ECI1, Uncharacterized protein, Gallus gallus [A0A1D5PU43]

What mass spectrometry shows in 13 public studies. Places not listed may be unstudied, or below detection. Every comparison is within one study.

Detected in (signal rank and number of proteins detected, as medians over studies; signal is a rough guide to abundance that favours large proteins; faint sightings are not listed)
* liver: rank 110 of 3300 (2 studies, 43 to 180)
* chondrogenic micromass culture: rank 400 of 5900 (1 study)
* DT40 cells: rank 580 of 5100 (2 studies, 460 to 700)
* skeletal muscle: rank 300 of 1000 (1 study)
* breast muscle: rank 290 of 840 (2 studies, 140 to 450)
* embryonic fibroblasts: rank 580 of 2300 (1 study)
* midbrain: rank 1200 of 5800 (1 study)
* brain: rank 1200 of 6300 (1 study)
* bursa of Fabricius (Gallus gallus with Reticuloendotheliosis virus): rank 2600 of 5600 (1 study)

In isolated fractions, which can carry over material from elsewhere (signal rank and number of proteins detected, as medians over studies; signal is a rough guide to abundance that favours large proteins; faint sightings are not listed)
* pectoralis major muscle, sarcoplasmic reticulum: rank 480 of 1700 (1 study)

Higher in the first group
* day 15 vs day 1 of chondrogenic culture [chondrogenic micromass cultures from chicken embryonic limb bud chondroprogenitor cells]: 3-fold (n=3)
* day 6 vs day 1 of chondrogenic culture [chondrogenic micromass cultures from chicken embryonic limb bud chondroprogenitor cells]: 1.8-fold (n=3)

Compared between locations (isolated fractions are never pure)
* migrasomes (trypsin) vs cell body [Gallus gallus embryo cells]: 1.9-fold higher (n=2)